**Lung interstitial fluid proteome in mice with rat prostate adenocarcinoma metastases compared with PBS-injected controls**

Mice received either R3327-5'A rat prostate adenocarcinoma cells, which seed metastatic nodules in the lung, or PBS as a control. Interstitial fluid from the lungs of the two groups was compared. The study focuses on proteins that tumor cells release into their surroundings, particularly actin-binding proteins.

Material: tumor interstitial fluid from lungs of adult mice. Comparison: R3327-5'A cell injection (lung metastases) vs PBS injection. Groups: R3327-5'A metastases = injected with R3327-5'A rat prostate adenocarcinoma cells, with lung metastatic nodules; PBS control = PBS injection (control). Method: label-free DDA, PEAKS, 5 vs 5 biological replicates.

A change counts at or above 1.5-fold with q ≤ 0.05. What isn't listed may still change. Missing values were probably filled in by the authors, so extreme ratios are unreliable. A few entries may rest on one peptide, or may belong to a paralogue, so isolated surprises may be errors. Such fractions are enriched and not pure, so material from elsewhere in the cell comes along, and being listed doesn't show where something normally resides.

Of 1288 proteins compared, 19 were higher and 7 lower in “R3327-5'A metastases” than in “PBS control”.

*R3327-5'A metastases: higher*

| Symbol | Protein | Fold change | Replicates agreeing |
| --- | --- | --- | --- |
| S100a4 | Protein S100-A4 | 17-fold | 5/5 |
| Fscn1 | Fascin | 12-fold | 5/5 |
| Tkfc | Triokinase/FMN cyclase | 9.6-fold | 5/5 |
| Mrc2 | C-type mannose receptor 2 | 5.5-fold | 5/5 |
| Ugdh | UDP-glucose 6-dehydrogenase | 4.6-fold | 5/5 |
| Txndc5 | Thioredoxin domain-containing protein 5 | 4.6-fold | 5/5 |
| C1qb | Complement C1q subcomponent subunit B | 4.4-fold | 5/5 |
| Aldh1a2 | Retinal dehydrogenase 2 | 4.4-fold | 5/5 |
| Pcna | Proliferating cell nuclear antigen | 3.4-fold | 5/5 |
| Apcs | Serum amyloid P-component | 3.4-fold | 5/5 |
| Stmn1 | Stathmin | 3.4-fold | 5/5 |
| Lgals1 | Galectin-1 | 3.4-fold | 5/5 |
| Eif4a1 | Eukaryotic initiation factor 4A-I | 3.3-fold | 5/5 |
| Akr1b8 | Aldose reductase-related protein 2 | 3.1-fold | 5/5 |
| Mtap | S-methyl-5'-thioadenosine phosphorylase | 2.9-fold | 5/5 |
| Aprt | Adenine phosphoribosyltransferase | 2.7-fold | 5/5 |
| Pgam1 | Phosphoglycerate mutase 1 | 2.1-fold | 5/5 |
| Clic1 | Chloride intracellular channel protein 1 | 1.9-fold | 5/5 |
| Gapdh | Glyceraldehyde-3-phosphate dehydrogenase | 1.7-fold | 5/5 |

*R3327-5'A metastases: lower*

| Gene | Name | Fold change | Replicates agreeing |
| --- | --- | --- | --- |
| Cavin2 | Caveolae-associated protein 2 | 11-fold | 5/5 |
| Ppp1r14a | Protein phosphatase 1 regulatory subunit 14A | 5-fold | 5/5 |
| Rimoc1 | RAB7A-interacting MON1-CCZ1 complex subunit 1 | 3.7-fold | 5/5 |
| Hpgd | 15-hydroxyprostaglandin dehydrogenase [NAD(+)] | 3.1-fold | 5/5 |
| Cyb5r3 | NADH-cytochrome b5 reductase 3 | 2.9-fold | 5/5 |
| Ptgr2 | Prostaglandin reductase 2 | 2.7-fold | 5/5 |
| Tppp3 | Tubulin polymerization-promoting protein family member 3 | 1.6-fold | 5/5 |

Proteins typical of proliferating, motile tumor cells rise, including S100-A4, the actin-bundling protein fascin, PCNA, stathmin and galectin-1. Proteins typical of normal lung tissue fall, such as the caveolar protein Cavin2, the smooth-muscle protein Ppp1r14a and 15-hydroxyprostaglandin dehydrogenase. This fits lung tissue being partly replaced by tumor nodules. Because the tumor cells are rat and were read through mouse sequences, increases may largely reflect tumor-cell proteins rather than a host response.